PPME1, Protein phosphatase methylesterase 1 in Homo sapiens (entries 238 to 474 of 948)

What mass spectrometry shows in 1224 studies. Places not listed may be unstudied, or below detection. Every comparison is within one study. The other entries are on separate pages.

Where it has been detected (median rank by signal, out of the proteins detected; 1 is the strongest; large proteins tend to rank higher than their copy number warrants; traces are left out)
  hTERT RPE-1 cells [no. 1500 of 7100 (3 studies, 1300 to 2600)]
  LM3 cells [no. 1300 of 5300 (1 study)]
  choroid plexus organoids [no. 1400 of 6300 (1 study)]
  JeKo-1 cells [no. 1300 of 5500 (1 study)]
  SK-N-SH cells [no. 1000 of 3300 (1 study)]
  A549-ACE2 cells [no. 1400 of 5700 (3 studies, 1100 to 1600)]
  HMEC-1 cells [no. 1000 of 3300 (1 study)]
  HFE cells [no. 740 of 1700 (1 study)]
  gastric tumor tissue [no. 700 of 1500 (1 study)]
  Calu-3 cells (Homo sapiens with Severe acute respiratory syndrome coronavirus 2) [no. 1600 of 7400 (4 studies, 1100 to 1800)]
  gastric cancer cell lines [no. 1600 of 7500 (1 study)]
  KM12SM cells [no. 1500 of 6700 (1 study)]
  WM239A cells [no. 1500 of 7200 (1 study)]
  ERα-CALUX cells [no. 1300 of 4700 (1 study)]
  Panc 10.05 cells [no. 1400 of 5500 (1 study)]
  glioblastoma cells [no. 1300 of 5000 (6 studies, 560 to 2400)]
  HEK293 Flp-In cells [no. 1700 of 8400 (1 study)]
  MCF10A cells [no. 1200 of 4500 (10 studies, middle half 1200 to 1700)]
  pheochromocytoma cells [no. 1100 of 3600 (1 study)]
  hCMEC/D3 cells [no. 1400 of 5500 (2 studies, 650 to 2100)]
  endothelial colony forming cells [no. 1700 of 8300 (1 study)]
  LN-229 cells [no. 830 of 2000 (2 studies, 550 to 1100)]
  OE19 cells [no. 1100 of 3200 (1 study)]
  osteoblasts [no. 1600 of 7100 (1 study)]
  hTERT-BJ-5ta fibroblasts [no. 900 of 2300 (1 study)]
  organotypic epidermis [no. 1500 of 6700 (1 study)]
  KM12 cells [no. 1400 of 5500 (2 studies, 840 to 1900)]
  NCM460 cells [no. 690 of 1300 (1 study)]
  LGG275 astrocytoma cells [no. 1400 of 5300 (1 study)]
  EGI-1 cells [no. 1400 of 5800 (1 study)]
  KM12L4a cells [no. 1400 of 5600 (1 study)]
  imBMEP-A cells [no. 1100 of 3500 (1 study)]
  hematopoietic stem cells [no. 1100 of 3500 (1 study)]
  skin-derived mast cells [no. 1200 of 4100 (1 study)]
  A549-ACE2 cells (Homo sapiens with Severe acute respiratory syndrome coronavirus 2) [no. 1400 of 5700 (3 studies, 1200 to 1500)]
  white matter [no. 1100 of 3100 (4 studies, 490 to 1300)]
  OE33 cells [no. 1300 of 4600 (2 studies, 1000 to 1500)]
  HFFF-TERT fibroblasts (Homo sapiens with human cytomegalovirus) [no. 1500 of 5800 (1 study)]
  LS180 cells [no. 2000 of 11000 (1 study)]
  olfactory neuroepithelial cells [no. 1000 of 2900 (1 study)]
  Jurkat cells [no. 1400 of 5600 (19 studies, middle half 1200 to 1500)]
  PANC-1 and stellate cell co-culture [no. 900 of 2200 (1 study)]
  BE(2)-C cells [no. 1400 of 5400 (2 studies, 1100 to 1800)]
  SW1710 cells [no. 970 of 2500 (1 study)]
  NLF cells [no. 1200 of 3600 (1 study)]
  RT-112 cells [no. 980 of 2600 (2 studies, 720 to 1200)]
  dental pulp stem cells [no. 1300 of 4400 (1 study)]
  induced neurons [no. 1500 of 5900 (5 studies, 900 to 1600)]
  293T cells (Homo sapiens with Severe acute respiratory syndrome coronavirus 2) [no. 1700 of 7600 (1 study)]
  Hs68 cells [no. 660 of 1200 (1 study)]
  HFF-1 cells [no. 1300 of 4700 (4 studies, 820 to 1600)]
  NB1 cells [no. 1800 of 8300 (2 studies, 990 to 2600)]
  HL-60 cells [no. 1500 of 5500 (4 studies, 1200 to 2800)]
  melanoma [no. 1700 of 7300 (3 studies, 450 to 1900)]
  BT40 cells [no. 1300 of 4600 (1 study)]
  786-O cells [no. 920 of 2200 (1 study)]
  BT-549 cells [no. 1500 of 5900 (4 studies, 1300 to 1800)]
  synovial fibroblasts [no. 1500 of 6000 (1 study)]
  endometrial stromal cells [no. 710 of 1300 (1 study)]
  NCI-H1975 cells [no. 1500 of 5500 (2 studies, 1400 to 1500)]
  HBEC3-KT cells [no. 1400 of 4600 (1 study)]
  MO3.13 cells [no. 890 of 2000 (3 studies, 850 to 940)]
  A549 cells (Homo sapiens with Influenza B virus) [no. 1500 of 5300 (1 study)]
  H1792 cells [no. 1100 of 2900 (1 study)]
  lentoid bodies [no. 1900 of 8700 (1 study)]
  A-498 cells [no. 1500 of 5300 (2 studies, 1400 to 1500)]
  A431 cells [no. 1600 of 6200 (4 studies, 920 to 2900)]
  ovarian tumor [no. 1700 of 7300 (3 studies, 1300 to 2200)]
  SK-OV-3 cells [no. 1400 of 4800 (3 studies, 650 to 1800)]
  Flp-In 293 cells [no. 1800 of 7700 (1 study)]
  DLD-1 cells [no. 1300 of 4200 (8 studies, middle half 1200 to 1600)]
  UM-UC-3 cells [no. 1300 of 4100 (2 studies, 1100 to 1500)]
  epidermis of skin equivalent [no. 1200 of 3700 (1 study)]
  SK-MEL-28 cells [no. 2100 of 11000 (1 study)]
  GSC456 glioblastoma stem cells [no. 1700 of 7000 (1 study)]
  diffuse intrinsic pontine glioma cells [no. 1000 of 2600 (1 study)]
  amygdala [no. 850 of 1700 (1 study)]
  brain [no. 1400 of 4500 (4 studies, 770 to 1700)]
  fibroblasts (Homo sapiens with Human betaherpesvirus 5) [no. 1700 of 6900 (1 study)]
  bone marrow mesenchymal progenitor cells [no. 1200 of 3500 (1 study)]
  trigeminal ganglion [no. 990 of 2300 (1 study)]
  pancreatic islets [no. 1500 of 5200 (2 studies, 1100 to 1900)]
  MKN cells [no. 980 of 2200 (1 study)]
  Calu-3 cells [no. 1800 of 7400 (2 studies, 1300 to 2300)]
  ventricular zone [no. 1100 of 2600 (1 study)]
  Patu-T cells [no. 1100 of 2800 (1 study)]
  NCI-H2030 cells [no. 1600 of 5600 (2 studies, 1300 to 1800)]
  NUGC cells [no. 980 of 2200 (1 study)]
  SNU-475 cells [no. 670 of 1000 (1 study)]
  stem cell-derived islets [no. 1400 of 4700 (1 study)]
  lung adenocarcinoma cells [no. 1800 of 7100 (2 studies, 1000 to 2500)]
  peripheral blood leukocytes [no. 1300 of 4100 (1 study)]
  AsPC-1 cells [no. 1300 of 4000 (3 studies, 960 to 1500)]
  MRC-5 cells [no. 1400 of 4700 (2 studies, 1300 to 1600)]
  meninges [no. 1200 of 3100 (1 study)]
  MCF-7 cells [no. 1400 of 4600 (30 studies, middle half 1000 to 1800)]
  EBC-1 cells [no. 1500 of 5000 (2 studies, 1100 to 1800)]
  HCT-15 cells [no. 1600 of 5900 (2 studies)]
  entorhinal cortex [no. 1500 of 4800 (1 study)]
  enteroids [no. 1700 of 6300 (1 study)]
  rectal cancer [no. 1400 of 4000 (1 study)]
  adipose-derived stem cells [no. 1200 of 3100 (1 study)]
  tear fluid [no. 1200 of 3100 (3 studies, 760 to 1300)]
  cancer cell lines [no. 1800 of 6900 (2 studies, 1000 to 2600)]
  LM2 cells [no. 1800 of 7400 (1 study)]
  MV4-11 cells [no. 1800 of 6700 (5 studies, 1300 to 2700)]
  22Rv1 cells [no. 1500 of 5100 (8 studies, middle half 1500 to 1900)]
  perirhinal cortex [no. 1500 of 4900 (1 study)]
  GAMG cells [no. 1800 of 7000 (2 studies, 1200 to 2400)]
  synovial membrane [no. 1800 of 7000 (1 study)]
  A549 cells (Homo sapiens with Severe acute respiratory syndrome coronavirus 2) [no. 1400 of 4100 (4 studies, 970 to 1700)]
  brainstem [no. 1400 of 4000 (1 study)]
  cerebellum [no. 1300 of 3700 (5 studies, 1000 to 1400)]
  BJ fibroblasts [no. 1100 of 2500 (1 study)]
  jejunal enteroids [no. 1800 of 6700 (1 study)]
  tumor pericytes [no. 1600 of 5600 (1 study)]
  Expi293F cells [no. 1300 of 3400 (1 study)]
  293T cells [no. 1600 of 5400 (2 studies, 1500 to 1700)]
  glioma stem cells [no. 1800 of 7000 (3 studies, 610 to 2300)]
  sensorimotor cortex [no. 1200 of 3200 (1 study)]
  breast tumor [no. 1400 of 4100 (7 studies, 1200 to 3000)]
  AGS cells [no. 1600 of 5300 (3 studies, 1300 to 1900)]
  H9 embryonic stem cells [no. 1500 of 4600 (1 study)]
  LS174T cells [no. 1500 of 4700 (2 studies, 1200 to 1800)]
  head and neck squamous cell carcinoma tumor [no. 2100 of 9200 (1 study)]
  U1 cells (Homo sapiens with Human immunodeficiency virus 1) [no. 1800 of 6400 (1 study)]
  intestinal organoid monolayers (Homo sapiens with microbial community) [no. 1800 of 6300 (1 study)]
  U-87 MG cells [no. 1900 of 7400 (3 studies, 720 to 2300)]
  middle temporal gyrus [no. 1300 of 3200 (1 study)]
  HT-1080 cells [no. 1600 of 5000 (5 studies, 1300 to 1900)]
  Ishikawa cells [no. 1600 of 5400 (2 studies, 1200 to 2100)]
  THP-1 cells [no. 1700 of 5900 (13 studies, middle half 1300 to 2200)]
  lung [no. 1600 of 5300 (6 studies, 1200 to 2300)]
  HK-2 cells (Homo sapiens with Severe acute respiratory syndrome coronavirus 2) [no. 1500 of 4300 (1 study)]
  foreskin fibroblasts [no. 1600 of 4900 (2 studies, 1300 to 1800)]
  renal proximal tubular epithelial cells (Homo sapiens with BK polyomavirus) [no. 1900 of 7500 (1 study)]
  SW1463 cells [no. 2100 of 8600 (1 study)]
  iPSC-derived cardiomyocyte differentiation culture [no. 1500 of 4400 (1 study)]
  air-liquid interface bronchial epithelial cultures (Homo sapiens with Rhinovirus C) [no. 980 of 1900 (1 study)]
  HepG2 cells [no. 1800 of 6200 (19 studies, middle half 1000 to 2200)]
  bone marrow stromal stem cells [no. 1400 of 3700 (1 study)]
  HEK293 cells [no. 1700 of 5700 (50 studies, middle half 1300 to 1900)]
  epithelial cells [no. 1200 of 2900 (1 study)]
  HFF-1 cells (Homo sapiens with Human betaherpesvirus 5) [no. 1600 of 5100 (1 study)]
  U251 cells [no. 1700 of 5400 (3 studies, 1200 to 1900)]
  RPMI-8226 cells [no. 1800 of 6200 (2 studies, 1500 to 2000)]
  SCC13 cells [no. 1500 of 4400 (1 study)]
  iPSC-derived cardiomyocytes [no. 1800 of 6000 (7 studies, 1400 to 2600)]
  SQ20B cells [no. 1300 of 3200 (1 study)]
  SUIT-2 cells [no. 1100 of 2300 (2 studies, 1000 to 1200)]
  oral squamous cell carcinoma [no. 1500 of 4600 (1 study)]
  limbal epithelial stem cells [no. 1500 of 4100 (1 study)]
  NT2-D1 cells [no. 1600 of 4800 (1 study)]
  breast [no. 1900 of 6600 (2 studies, 1800 to 2000)]
  mural thrombus [no. 960 of 1700 (1 study)]
  prostate [no. 1600 of 4700 (2 studies, 1500 to 1600)]
  renal proximal tubular epithelial cells [no. 2000 of 7500 (1 study)]
  adrenal medulla [no. 1100 of 2400 (1 study)]
  pluripotent stem cell-derived neurons [no. 1500 of 4100 (1 study)]
  meibomian gland carcinoma cells [no. 1400 of 3800 (1 study)]
  A549 cells (Homo sapiens with Human adenovirus C serotype 5) [no. 1700 of 5600 (1 study)]
  skin fibroblasts [no. 1500 of 4300 (8 studies, middle half 1400 to 2100)]
  midbrain organoids [no. 1500 of 4400 (2 studies, 920 to 2100)]
  TEX cells [no. 1900 of 6800 (1 study)]
  H4 neuroglioma cells [no. 1400 of 3500 (1 study)]
  HPAC cells [no. 1100 of 2400 (3 studies, 1100 to 1600)]
  OVCAR-3 cells [no. 2200 of 8700 (2 studies, 1300 to 3100)]
  intervertebral disc (Homo sapiens with Mycobacterium tuberculosis) [no. 870 of 1400 (1 study)]
  Ramos cells [no. 1600 of 4500 (5 studies, 1200 to 2000)]
  prostate cancer cells [no. 2100 of 8400 (2 studies, 1800 to 2500)]
  BT-20 cells [no. 1800 of 6000 (2 studies, 1700 to 2000)]
  pericytes [no. 1900 of 6500 (1 study)]
  skeletal muscle [no. 1300 of 3200 (7 studies, 510 to 2700)]
  iPSC-derived retinal pigment epithelium [no. 2000 of 7600 (1 study)]
  esophagus [no. 1800 of 5800 (3 studies, 1800 to 2200)]
  Hs 578T cells [no. 1800 of 5600 (2 studies, 1700 to 1900)]
  H4 cells [no. 1700 of 5100 (1 study)]
  hepatic progenitor cells [no. 1400 of 3400 (1 study)]
  SK-BR-3 cells [no. 1800 of 5600 (3 studies, 770 to 2000)]
  AC16 cells (Homo sapiens with Severe acute respiratory syndrome coronavirus 2) [no. 1600 of 4400 (1 study)]
  paraganglioma [no. 1400 of 3500 (1 study)]
  embryoid bodies [no. 2000 of 7200 (1 study)]
  NCI-H23 cells [no. 1800 of 5400 (2 studies, 940 to 2600)]
  microglia [no. 2000 of 7200 (1 study)]
  Huh1 cells [no. 1800 of 5900 (2 studies, 1300 to 2300)]
  luminal progenitor cells [no. 1800 of 5800 (1 study)]
  nasal epithelium ALI culture [no. 1600 of 4300 (1 study)]
  induced pluripotent stem cells [no. 2000 of 7300 (18 studies, middle half 1700 to 2400)]
  RC-K8 cells [no. 2100 of 7800 (1 study)]
  IMR-32 cells [no. 1300 of 3200 (1 study)]
  nasal epithelium ALI culture (Homo sapiens with Severe acute respiratory syndrome coronavirus 2) [no. 1600 of 4300 (1 study)]
  MCF7 and T47D cells [no. 2100 of 7400 (1 study)]
  iPSC-derived astrocytes [no. 2000 of 6800 (4 studies, 960 to 2200)]
  retinal pigment epithelium [no. 2000 of 7100 (1 study)]
  T-REx-293 cells [no. 2000 of 7100 (2 studies, 1900 to 2100)]
  astrocytes (Homo sapiens with Severe acute respiratory syndrome coronavirus 2) [no. 1800 of 5600 (1 study)]
  Purkinje cells [no. 1400 of 3400 (1 study)]
  HMy2.C1R cells [no. 2100 of 7700 (1 study)]
  heart left ventricle [no. 1800 of 5500 (3 studies, 1600 to 3000)]
  brainstem organoids [no. 1300 of 3000 (1 study)]
  ME-1 cells [no. 1800 of 5800 (1 study)]
  HLE-B3 cells [no. 1700 of 4600 (1 study)]
  CA1 region of hippocampus [no. 1800 of 5300 (1 study)]
  occipital cortex [no. 1500 of 3800 (1 study)]
  stem cell-derived cardiomyocyte aggregates [no. 1500 of 4000 (1 study)]
  adrenal gland [no. 2000 of 6900 (2 studies, 1200 to 2900)]
  HFF-1 cells (Homo sapiens with Monkeypox virus) [no. 1400 of 3000 (1 study)]
  pancreas [no. 1900 of 6200 (3 studies, 1800 to 2600)]
  SKOV3-IP1 cells [no. 2000 of 6300 (1 study)]
  iPS cells [no. 1500 of 3800 (4 studies, 1200 to 1700)]
  RD cells [no. 2200 of 7700 (2 studies, 1300 to 3000)]
  K029A cells [no. 2000 of 6600 (1 study)]
  B cells [no. 1700 of 4900 (2 studies, 1700 to 1800)]
  451Lu cells [no. 1600 of 4000 (1 study)]
  Hs 766T cells [no. 1200 of 2400 (2 studies, 1200 to 1300)]
  HEL cells [no. 1800 of 5500 (1 study)]
  bronchial epithelial cells [no. 1700 of 4600 (2 studies, 1200 to 2100)]
  A431/CCKBR cells [no. 1500 of 3500 (1 study)]
  articular chondrocytes [no. 2100 of 7200 (1 study)]
  fibroblasts [no. 2100 of 7000 (4 studies, 1300 to 3100)]
  KG-1a cells [no. 1900 of 6000 (1 study)]
  cortical neurons [no. 1200 of 2200 (1 study)]
  olfactory bulb [no. 1400 of 3000 (2 studies, 1100 to 1700)]
  pericytes (Homo sapiens with Human immunodeficiency virus 1 with Severe acute respiratory syndrome coronavirus 2) [no. 2000 of 6500 (1 study)]
  sperm [no. 1300 of 2600 (9 studies, middle half 1100 to 1400)]
  N/TERT keratinocytes [no. 1700 of 4700 (1 study)]
  iPSC-derived cardiac cells [no. 2100 of 6800 (1 study)]
  RPE1 cells [no. 1400 of 3000 (5 studies, 460 to 2000)]
  VCaP cells [no. 2000 of 6300 (2 studies, 1700 to 2400)]
  colon organoids [no. 1900 of 5400 (2 studies)]
  keratinocytes [no. 1600 of 4100 (6 studies, 1100 to 1800)]
  pancreatic cancer cell lines [no. 1500 of 3500 (1 study)]
  SGBS preadipocytes [no. 1300 of 2600 (1 study)]
  LNCaP AI cells [no. 2100 of 6700 (1 study)]
  HPAF-II cells [no. 1600 of 3800 (2 studies)]
  PL45 cells [no. 1300 of 2500 (1 study)]
  pericytes (Homo sapiens with Severe acute respiratory syndrome coronavirus 2) [no. 2100 of 6500 (1 study)]